**NCU00598 (Thioredoxin) in Neurospora crassa**

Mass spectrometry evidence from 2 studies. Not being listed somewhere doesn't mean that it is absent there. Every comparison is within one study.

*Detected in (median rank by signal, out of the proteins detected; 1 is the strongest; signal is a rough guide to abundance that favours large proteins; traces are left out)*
* cultured cells [#1700 of 3600 (1 study)]
* mycelium [#1800 of 3600 (1 study)]
* conidia [#2000 of 3600 (1 study)]